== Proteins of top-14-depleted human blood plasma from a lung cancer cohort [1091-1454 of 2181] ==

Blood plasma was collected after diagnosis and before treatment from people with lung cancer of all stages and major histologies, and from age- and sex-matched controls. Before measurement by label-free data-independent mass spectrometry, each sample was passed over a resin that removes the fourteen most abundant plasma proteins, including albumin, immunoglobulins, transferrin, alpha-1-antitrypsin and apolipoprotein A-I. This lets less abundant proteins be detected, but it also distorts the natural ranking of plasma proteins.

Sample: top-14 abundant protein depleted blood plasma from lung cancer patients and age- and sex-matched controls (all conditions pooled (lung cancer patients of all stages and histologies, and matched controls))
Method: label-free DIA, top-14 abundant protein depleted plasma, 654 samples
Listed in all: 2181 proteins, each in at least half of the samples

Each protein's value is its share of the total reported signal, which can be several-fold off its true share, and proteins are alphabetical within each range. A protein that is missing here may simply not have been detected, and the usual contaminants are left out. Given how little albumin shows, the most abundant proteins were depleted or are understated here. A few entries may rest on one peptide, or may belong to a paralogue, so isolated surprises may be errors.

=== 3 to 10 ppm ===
A1CF – APOBEC1 complementation factor [Q9NQ94]
ABRACL – Costars family protein ABRACL [Q9P1F3]
ACP1 – Low molecular weight phosphotyrosine protein phosphatase [P24666]
ACTBL2 – Beta-actin-like protein 2 [Q562R1]
ACTN1 – Alpha-actinin-1 [P12814]
ACTR6 – Actin-related protein 6 [Q9GZN1]
ADAMTS9 – A disintegrin and metalloproteinase with thrombospondin motifs 9 [Q9P2N4]
ADGRG2 – Adhesion G-protein coupled receptor G2 [Q8IZP9]
ADGRL4 – Adhesion G protein-coupled receptor L4 [Q9HBW9]
AGRN – Agrin [O00468]
AHCY – Adenosylhomocysteinase [P23526]
AK1 – Adenylate kinase isoenzyme 1 [P00568]
ALAD – Delta-aminolevulinic acid dehydratase [P13716]
ALDH1A1 – Aldehyde dehydrogenase 1A1 [P00352]
AMY2A – Pancreatic alpha-amylase [P04746]
ANAPC2 – Anaphase-promoting complex subunit 2 [Q9UJX6]
ANGPTL3 – Angiopoietin-related protein 3 [Q9Y5C1]
ANKRD26 – Ankyrin repeat domain-containing protein 26 [Q9UPS8]
ANO5 – Anoctamin-5 [Q75V66]
ANTXR1 – Anthrax toxin receptor 1 [Q9H6X2]
ANXA2 – Annexin A2 [P07355]
AP4M1 – AP-4 complex subunit mu-1 [O00189]
APC2 – Adenomatous polyposis coli protein 2 [O95996]
ARHGDIB – Rho GDP-dissociation inhibitor 2 [P52566]
ARMC5 – Armadillo repeat-containing protein 5 [Q96C12]
ART4 – Ecto-ADP-ribosyltransferase 4 [Q93070]
ATP11A – Phospholipid-transporting ATPase IH [P98196]
ATP11B – Phospholipid-transporting ATPase IF [Q9Y2G3]
B3GNT8 – UDP-GlcNAc:betaGal beta-1,3-N-acetylglucosaminyltransferase 8 [Q7Z7M8]
B4GALT1 – Beta-1,4-galactosyltransferase 1 [P15291]
BHLHA15 – Class A basic helix-loop-helix protein 15 [Q7RTS1]
BMP3 – Bone morphogenetic protein 3 [P12645]
BPIFB1 – BPI fold-containing family B member 1 [Q8TDL5]
BSG – Basigin [P35613]
CA3 – Carbonic anhydrase 3 [P07451]
CACNB3 – Voltage-dependent L-type calcium channel subunit beta-3 [P54284]
CANX – Calnexin [P27824]
CAPN14 – Calpain-14 [A8MX76]
CBLN1 – Cerebellin-1 [P23435]
CBLN4 – Cerebellin-4 [Q9NTU7]
CCN2 – CCN family member 2 [P29279]
CDH11 – Cadherin-11 [P55287]
CDH23 – Cadherin-23 [Q9H251]
CDHR5 – Cadherin-related family member 5 [Q9HBB8]
CDON – Cell adhesion molecule-related/down-regulated by oncogenes [Q4KMG0]
CES1 – Liver carboxylesterase 1 [P23141]
CES2 – Cocaine esterase [O00748]
CHAD – Chondroadherin [O15335]
CHCHD5 – Coiled-coil-helix-coiled-coil-helix domain-containing protein 5 [Q9BSY4]
CHGA – Chromogranin-A [P10645]
CHIT1 – Chitotriosidase-1 [Q13231]
CHRDL1 – Chordin-like protein 1 [Q9BU40]
CILP2 – Cartilage intermediate layer protein 2 [Q8IUL8]
CLGN – Calmegin [O14967]
CLIC1 – Chloride intracellular channel protein 1 [O00299]
CLIC4 – Chloride intracellular channel protein 4 [Q9Y696]
CNOT1 – CCR4-NOT transcription complex subunit 1 [A5YKK6]
COG4 – Conserved oligomeric Golgi complex subunit 4 [Q9H9E3]
COL18A1 – Collagen alpha-1(XVIII) chain [P39060]
COL1A1 – Collagen alpha-1(I) chain [P02452]
COL22A1 – Collagen alpha-1(XXII) chain [Q8NFW1]
COL5A1 – Collagen alpha-1(V) chain [P20908]
CPM – Carboxypeptidase M [P14384]
CPS1 – Carbamoyl-phosphate synthase [ammonia], mitochondrial [P31327]
CPVL – Probable serine carboxypeptidase CPVL [Q9H3G5]
CR2 – Complement receptor type 2 [P20023]
CSF1 – Macrophage colony-stimulating factor 1 [P09603]
CSPG4 – Chondroitin sulfate proteoglycan 4 [Q6UVK1]
CSTB – Cystatin-B [P04080]
CTSC – Dipeptidyl peptidase 1 [P53634]
CTSH – Pro-cathepsin H [P09668]
CTSL – Procathepsin L [P07711]
CTTNBP2 – Cortactin-binding protein 2 [Q8WZ74]
CUL2 – Cullin-2 [Q13617]
CUTA – Protein CutA [O60888]
CXCL16 – C-X-C motif chemokine 16 [Q9H2A7]
CYCS – Cytochrome c [P99999]
DBI – Acyl-CoA-binding protein [P07108]
DDT – D-dopachrome decarboxylase [P30046]
DDX19B – ATP-dependent RNA helicase DDX19B [Q9UMR2]
DEFB1 – Beta-defensin 1 [P60022]
DICER1 – Endoribonuclease Dicer [Q9UPY3]
DIS3L – DIS3-like exonuclease 1 [Q8TF46]
DLD – Dihydrolipoyl dehydrogenase, mitochondrial [P09622]
DNAH12 – Dynein axonemal heavy chain 12 [Q6ZR08]
DSP – Desmoplakin [P15924]
DST – Dystonin [Q03001]
EML2 – Echinoderm microtubule-associated protein-like 2 [O95834]
ENTPD5 – Nucleoside diphosphate phosphatase ENTPD5 [O75356]
EPHA4 – Ephrin type-A receptor 4 [P54764]
ERAP2 – Endoplasmic reticulum aminopeptidase 2 [Q6P179]
EXOC3L2 – Exocyst complex component 3-like protein 2 [Q2M3D2]
EXTL1 – Exostosin-like 1 [Q92935]
FABP5 – Fatty acid-binding protein 5 [Q01469]
FAM120A – Constitutive coactivator of PPAR-gamma-like protein 1 [Q9NZB2]
FAM3C – Protein FAM3C [Q92520]
FARP1 – FERM, ARHGEF and pleckstrin domain-containing protein 1 [Q9Y4F1]
FASTKD2 – FAST kinase domain-containing protein 2, mitochondrial [Q9NYY8]
FBP1 – Fructose-1,6-bisphosphatase 1 [P09467]
FCGRT – IgG receptor FcRn large subunit p51 [P55899]
FCRL5 – Fc receptor-like protein 5 [Q96RD9]
FHDC1 – FH2 domain-containing protein 1 [Q9C0D6]
FHIP2A – FHF complex subunit HOOK interacting protein 2A [Q5W0V3]
FKBP1A – Peptidyl-prolyl cis-trans isomerase FKBP1A [P62942]
FLNA – Filamin-A [P21333]
FNBP1L – Formin-binding protein 1-like [Q5T0N5]
FOLR2 – Folate receptor beta [P14207]
FSIP2 – Fibrous sheath-interacting protein 2 [Q5CZC0]
FUBP1 – Far upstream element-binding protein 1 [Q96AE4]
G6PD – Glucose-6-phosphate 1-dehydrogenase [P11413]
GCLC – Glutamate--cysteine ligase catalytic subunit [P48506]
GDI1 – Rab GDP dissociation inhibitor alpha [P31150]
GDI2 – Rab GDP dissociation inhibitor beta [P50395]
GFOD1 – Glucose-fructose oxidoreductase domain-containing protein 1 [Q9NXC2]
GGT1 – Glutathione hydrolase 1 proenzyme [P19440]
GKN1 – Gastrokine-1 [Q9NS71]
GM2A – Ganglioside GM2 activator [P17900]
GNPTG – N-acetylglucosamine-1-phosphotransferase subunit gamma [Q9UJJ9]
GP5 – Platelet glycoprotein V [P40197]
GPI – Glucose-6-phosphate isomerase [P06744]
GPN3 – GPN-loop GTPase 3 [Q9UHW5]
GPT – Alanine aminotransferase 1 [P24298]
GPX1 – Glutathione peroxidase 1 [P07203]
GZMM – Granzyme M [P51124]
HBD – Hemoglobin subunit delta [P02042]
HEPACAM2 – HEPACAM family member 2 [A8MVW5]
HEXA – Beta-hexosaminidase subunit alpha [P06865]
HLA-A – HLA class I histocompatibility antigen, A alpha chain [P04439]
HLA-DPA1 – HLA class II histocompatibility antigen, DP alpha 1 chain [P20036]
HPRT1 – Hypoxanthine-guanine phosphoribosyltransferase [P00492]
HSPA13 – Heat shock 70 kDa protein 13 [P48723]
HSPA8 – Heat shock cognate 71 kDa protein [P11142]
HYAL1 – Hyaluronidase-1 [Q12794]
IBTK – Inhibitor of Bruton tyrosine kinase [Q9P2D0]
IDH3G – Isocitrate dehydrogenase [NAD] subunit gamma, mitochondrial [P51553]
IGDCC4 – Immunoglobulin superfamily DCC subclass member 4 [Q8TDY8]
IGFBP2 – Insulin-like growth factor-binding protein 2 [P18065]
IGFBP4 – Insulin-like growth factor-binding protein 4 [P22692]
IGHV2-26 – Immunoglobulin heavy variable 2-26 [A0A0B4J1V2]
IGHV2-70D – Immunoglobulin heavy variable 2-70D [A0A0C4DH43]
IGHV3-38 – Probable non-functional immunoglobulin heavy variable 3-38 [A0A0C4DH36]
IGHV3-38-3 – Probable non-functional immunoglobulin heavy variable 3-38-3 [P0DTE1]
IGHV3-49 – Immunoglobulin heavy variable 3-49 [A0A0A0MS15]
IGHV3OR15-7 – Immunoglobulin heavy variable 3/OR15-7 (pseudogene) [A0A075B7D8]
IGHV3OR16-12 – Immunoglobulin heavy variable 3/OR16-12 (non-functional) [A0A075B7B8]
IGHV4-30-2 – Immunoglobulin heavy variable 4-30-2 [A0A087WSY4]
IGHV4OR15-8 – Immunoglobulin heavy variable 4/OR15-8 (non-functional) [A0A075B7B6]
IGHV5-51 – Immunoglobulin heavy variable 5-51 [A0A0C4DH38]
IGKJ4 – Immunoglobulin kappa joining 4 [A0A0A0MT69]
IGKV1-12/IGKV1D-12 – Immunoglobulin kappa variable 1-12 [A0A0C4DH73]
IGKV2-40/IGKV2D-40 – Immunoglobulin kappa variable 2-40 [A0A087WW87]
IGLV2-8 – Immunoglobulin lambda variable 2-8 [P01709]
IGLV6-57 – Immunoglobulin lambda variable 6-57 [P01721]
IL13RA1 – Interleukin-13 receptor subunit alpha-1 [P78552]
IL18BP – Interleukin-18-binding protein [O95998]
INHBE – Inhibin beta E chain [P58166]
INTS14 – Integrator complex subunit 14 [Q96SY0]
INVS – Inversin [Q9Y283]
IRF2BP1 – Interferon regulatory factor 2-binding protein 1 [Q8IU81]
ITGA1 – Integrin alpha-1 [P56199]
ITGA2 – Integrin alpha-2 [P17301]
ITGA2B – Integrin alpha-IIb [P08514]
ITGA5 – Integrin alpha-5 [P08648]
ITGAM – Integrin alpha-M [P11215]
ITGB2 – Integrin beta-2 [P05107]
ITGB3 – Integrin beta-3 [P05106]
ITM2B – Integral membrane protein 2B [Q9Y287]
KAT14 – Cysteine-rich protein 2-binding protein [Q9H8E8]
KCTD12 – BTB/POZ domain-containing protein KCTD12 [Q96CX2]
KL – Klotho [Q9UEF7]
KLLN – Killin [B2CW77]
L1CAM – Neural cell adhesion molecule L1 [P32004]
LAMA2 – Laminin subunit alpha-2 [P24043]
LDLR – Low-density lipoprotein receptor [P01130]
LEMD3 – Inner nuclear membrane protein Man1 [Q9Y2U8]
LGI3 – Leucine-rich repeat LGI family member 3 [Q8N145]
LILRA1 – Leukocyte immunoglobulin-like receptor subfamily A member 1 [O75019]
LILRB5 – Leukocyte immunoglobulin-like receptor subfamily B member 5 [O75023]
LIPC – Hepatic triacylglycerol lipase [P11150]
LOXL4 – Lysyl oxidase homolog 4 [Q96JB6]
LRP2 – Low-density lipoprotein receptor-related protein 2 [P98164]
LRRC10B – Leucine-rich repeat-containing protein 10B [A6NIK2]
LRRC71 – Leucine-rich repeat-containing protein 71 [Q8N4P6]
LTBP1 – Latent-transforming growth factor beta-binding protein 1 [Q14766]
LXN – Latexin [Q9BS40]
LZTS1 – Leucine zipper putative tumor suppressor 1 [Q9Y250]
MALRD1 – MAM and LDL-receptor class A domain-containing protein 1 [Q5VYJ5]
MAP2K2 – Dual specificity mitogen-activated protein kinase kinase 2 [P36507]
MAP3K11 – Mitogen-activated protein kinase kinase kinase 11 [Q16584]
MCF2L – Guanine nucleotide exchange factor DBS [O15068]
MDH1 – Malate dehydrogenase, cytoplasmic [P40925]
MEGF10 – Multiple epidermal growth factor-like domains protein 10 [Q96KG7]
MEP1A – Meprin A subunit alpha [Q16819]
MERTK – Tyrosine-protein kinase Mer [Q12866]
MGAM – Maltase-glucoamylase [O43451]
MIF – Macrophage migration inhibitory factor [P14174]
MIIP – Migration and invasion-inhibitory protein [Q5JXC2]
MOGAT2 – 2-acylglycerol O-acyltransferase 2 [Q3SYC2]
MOV10 – Helicase MOV-10 [Q9HCE1]
MPO – Myeloperoxidase [P05164]
MRPL11 – Large ribosomal subunit protein uL11m [Q9Y3B7]
MSMB – Beta-microseminoprotein [P08118]
MUC1 – Mucin-1 [P15941]
MUC20 – Mucin-20 [Q8N307]
MUC5AC – Mucin-5AC [P98088]
MUC5B – Mucin-5B [Q9HC84]
MUC6 – Mucin-6 [Q6W4X9]
MYCBP2 – E3 ubiquitin-protein ligase MYCBP2 [O75592]
MYH9 – Myosin-9 [P35579]
MYO15A – Unconventional myosin-XV [Q9UKN7]
MYO7A – Unconventional myosin-VIIa [Q13402]
MYOCD – Myocardin [Q8IZQ8]
MYOM2 – Myomesin-2 [P54296]
N4BP2 – NEDD4-binding protein 2 [Q86UW6]
NAGPA – N-acetylglucosamine-1-phosphodiester alpha-N-acetylglucosaminidase [Q9UK23]
NBAS – NBAS subunit of NRZ tethering complex [A2RRP1]
NBEA – Neurobeachin [Q8NFP9]
NCKAP1 – Nck-associated protein 1 [Q9Y2A7]
NECTIN1 – Nectin-1 [Q15223]
NEK10 – Serine/threonine-protein kinase Nek10 [Q6ZWH5]
NFKBIB – NF-kappa-B inhibitor beta [Q15653]
NIF3L1 – NIF3-like protein 1 [Q9GZT8]
NINJ2 – Ninjurin-2 [Q9NZG7]
NKRF – NF-kappa-B-repressing factor [O15226]
NME1 – Nucleoside diphosphate kinase A [P15531]
NOS1AP – Carboxyl-terminal PDZ ligand of neuronal nitric oxide synthase protein [O75052]
NOTCH1 – Neurogenic locus notch homolog protein 1 [P46531]
NOTCH3 – Neurogenic locus notch homolog protein 3 [Q9UM47]
NPEPPS – Puromycin-sensitive aminopeptidase [P55786]
NUP210L – Nuclear pore membrane glycoprotein 210-like [Q5VU65]
OLFM2 – Noelin-2 [O95897]
OR52J3 – Olfactory receptor 52J3 [Q8NH60]
OSCAR – Osteoclast-associated immunoglobulin-like receptor [Q8IYS5]
PAM – Peptidyl-glycine alpha-amidating monooxygenase [P19021]
PCDHGC3 – Protocadherin gamma-C3 [Q9UN70]
PDCD1LG2 – Programmed cell death 1 ligand 2 [Q9BQ51]
PDCD6 – Programmed cell death protein 6 [O75340]
PDE6A – Rod cGMP-specific 3',5'-cyclic phosphodiesterase subunit alpha [P16499]
PEAR1 – Platelet endothelial aggregation receptor 1 [Q5VY43]
PEBP1 – Phosphatidylethanolamine-binding protein 1 [P30086]
PEBP4 – Phosphatidylethanolamine-binding protein 4 [Q96S96]
PECAM1 – Platelet endothelial cell adhesion molecule [P16284]
PF4 – Platelet factor 4 [P02776]
PGA3 – Pepsin A-3 [P0DJD8]
PGBD2 – PiggyBac transposable element-derived protein 2 [Q6P3X8]
PI4KB – Phosphatidylinositol 4-kinase beta [Q9UBF8]
PIAS4 – E3 SUMO-protein ligase PIAS4 [Q8N2W9]
PIGR – Polymeric immunoglobulin receptor [P01833]
PIK3CD – Phosphatidylinositol 4,5-bisphosphate 3-kinase catalytic subunit delta isoform [O00329]
PKHD1L1 – Fibrocystin-L [Q86WI1]
PKLR – Pyruvate kinase PKLR [P30613]
PLA2G15 – Lysosomal phospholipase A and acyltransferase [Q8NCC3]
PLD4 – 5'-3' exonuclease PLD4 [Q96BZ4]
PLS3 – Plastin-3 [P13797]
PLXNA2 – Plexin-A2 [O75051]
PLXNA3 – Plexin-A3 [P51805]
PNP – Purine nucleoside phosphorylase [P00491]
POLQ – DNA polymerase theta [O75417]
PPIC – Peptidyl-prolyl cis-trans isomerase C [P45877]
PPM1F – Protein phosphatase 1F [P49593]
PPM1J – Protein phosphatase 1J [Q5JR12]
PRAP1 – Proline-rich acidic protein 1 [Q96NZ9]
PRCP – Lysosomal Pro-X carboxypeptidase [P42785]
PRIM2 – DNA primase large subunit [P49643]
PSMA2 – Proteasome subunit alpha type-2 [P25787]
PSMA3 – Proteasome subunit alpha type-3 [P25788]
PSMA5 – Proteasome subunit alpha type-5 [P28066]
PSMB2 – Proteasome subunit beta type-2 [P49721]
PSMB4 – Proteasome subunit beta type-4 [P28070]
PSMB5 – Proteasome subunit beta type-5 [P28074]
PSMB6 – Proteasome subunit beta type-6 [P28072]
PSMD1 – 26S proteasome non-ATPase regulatory subunit 1 [Q99460]
PTPN21 – Tyrosine-protein phosphatase non-receptor type 21 [Q16825]
PTPN23 – Tyrosine-protein phosphatase non-receptor type 23 [Q9H3S7]
PTPRC – Receptor-type tyrosine-protein phosphatase C [P08575]
PTPRD – Receptor-type tyrosine-protein phosphatase delta [P23468]
PTPRK – Receptor-type tyrosine-protein phosphatase kappa [Q15262]
PTPRS – Receptor-type tyrosine-protein phosphatase S [Q13332]
PTPRT – Receptor-type tyrosine-protein phosphatase T [O14522]
QPCT – Glutaminyl-peptide cyclotransferase [Q16769]
QSOX2 – Sulfhydryl oxidase 2 [Q6ZRP7]
RAD21 – Double-strand-break repair protein rad21 homolog [O60216]
RAD23A – UV excision repair protein RAD23 homolog A [P54725]
RAN – GTP-binding nuclear protein Ran [P62826]
RANBP9 – Ran-binding protein 9 [Q96S59]
RANGAP1 – Ran GTPase-activating protein 1 [P46060]
RAP1B – Ras-related protein Rap-1b [P61224]
RAP1GDS1 – Rap1 GTPase-GDP dissociation stimulator 1 [P52306]
RBM41 – RNA-binding protein 41 [Q96IZ5]
RECK – Reversion-inducing cysteine-rich protein with Kazal motifs [O95980]
RESF1 – Retroelement silencing factor 1 [Q9HCM1]
RFPL4A/RFPL4AL1 – Ret finger protein-like 4A [A6NLU0]
RHBDF2 – Inactive rhomboid protein 2 [Q6PJF5]
RHBDL3 – Rhomboid-related protein 3 [P58872]
RNASET2 – Ribonuclease T2 [O00584]
RNH1 – Ribonuclease inhibitor [P13489]
RNPEP – Aminopeptidase B [Q9H4A4]
ROR1 – Inactive tyrosine-protein kinase transmembrane receptor ROR1 [Q01973]
RPF2 – Ribosome production factor 2 homolog [Q9H7B2]
RTN4RL2 – Reticulon-4 receptor-like 2 [Q86UN3]
RUNDC3A – RUN domain-containing protein 3A [Q59EK9]
SDC1 – Syndecan-1 [P18827]
SELE – E-selectin [P16581]
SELP – P-selectin [P16109]
SEMA7A – Semaphorin-7A [O75326]
SERPINA11 – Serpin A11 [Q86U17]
SERPINB1 – Leukocyte elastase inhibitor [P30740]
SFTPA2/SFTPA1 – Pulmonary surfactant-associated protein A2 [Q8IWL1]
SFTPD – Pulmonary surfactant-associated protein D [P35247]
SH3BGRL – Adapter SH3BGRL [O75368]
SMPDL3A – Cyclic GMP-AMP phosphodiesterase SMPDL3A [Q92484]
SNX32 – Sorting nexin-32 [Q86XE0]
SP110 – Sp110 nuclear body protein [Q9HB58]
SPAG5 – Sperm-associated antigen 5 [Q96R06]
SPEM3 – Uncharacterized protein SPEM3 [A0A1B0GUW6]
SPG11 – Spatacsin [Q96JI7]
SPMIP4 – Sperm-associated microtubule inner protein 4 [Q8N865]
SPTB – Spectrin beta chain, erythrocytic [P11277]
SRBD1 – S1 RNA-binding domain-containing protein 1 [Q8N5C6]
ST3GAL6 – Type 2 lactosamine alpha-2,3-sialyltransferase [Q9Y274]
STAB1 – Stabilin-1 [Q9NY15]
STAB2 – Stabilin-2 [Q8WWQ8]
STAG2 – Cohesin subunit SA-2 [Q8N3U4]
STK3 – Serine/threonine-protein kinase 3 [Q13188]
STOM – Stomatin [P27105]
SULT2B1 – Sulfotransferase 2B1 [O00204]
SUMO3/SUMO2/SUMO4 – Small ubiquitin-related modifier 3 [P55854]
SVEP1 – Sushi, von Willebrand factor type A, EGF and pentraxin domain-containing protein 1 [Q4LDE5]
SYNE1 – Nesprin-1 [Q8NF91]
TAGLN2 – Transgelin-2 [P37802]
TDRD15 – Tudor domain-containing protein 15 [B5MCY1]
TGFBR2 – TGF-beta receptor type-2 [P37173]
THY1 – Thy-1 membrane glycoprotein [P04216]
TIMD4 – T-cell immunoglobulin and mucin domain-containing protein 4 [Q96H15]
TIMP2 – Metalloproteinase inhibitor 2 [P16035]
TRHDE – Thyrotropin-releasing hormone-degrading ectoenzyme [Q9UKU6]
TSKU – Tsukushi [Q8WUA8]
TUBA1B – Tubulin alpha-1B chain [P68363]
TYK2 – Non-receptor tyrosine-protein kinase TYK2 [P29597]
UBALD2 – UBA-like domain-containing protein 2 [Q8IYN6]
UBE2V1 – Ubiquitin-conjugating enzyme E2 variant 1 [Q13404]
UGP2 – UTP--glucose-1-phosphate uridylyltransferase [Q16851]
UGT2B4 – UDP-glucuronosyltransferase 2B4 [P06133]
USP36 – Ubiquitin carboxyl-terminal hydrolase 36 [Q9P275]
USP49 – Ubiquitin carboxyl-terminal hydrolase 49 [Q70CQ1]
VAT1 – Synaptic vesicle membrane protein VAT-1 homolog [Q99536]
VCAN – Versican core protein [P13611]
VIM – Vimentin [P08670]
VLDLR – Very low-density lipoprotein receptor [P98155]
VSIG4 – V-set and immunoglobulin domain-containing protein 4 [Q9Y279]
WARS1 – Tryptophan--tRNA ligase, cytoplasmic [P23381]
WDR1 – WD repeat-containing protein 1 [O75083]
WHAMM – WASP homolog-associated protein with actin, membranes and microtubules [Q8TF30]
XPNPEP2 – Xaa-Pro aminopeptidase 2 [O43895]
XYLT2 – Xylosyltransferase 2 [Q9H1B5]
YWHAG – 14-3-3 protein gamma [P61981]
ZBTB17 – Zinc finger and BTB domain-containing protein 17 [Q13105]
ZC3H18 – Zinc finger CCCH domain-containing protein 18 [Q86VM9]
ZFHX4 – Zinc finger homeobox protein 4 [Q86UP3]
ZG16 – Zymogen granule membrane protein 16 [O60844]
ZNF326 – DBIRD complex subunit ZNF326 [Q5BKZ1]
ZNF534 – Zinc finger protein 534 [Q76KX8]
ZNF646 – Zinc finger protein 646 [O15015]
ZNF879 – Zinc finger protein 879 [B4DU55]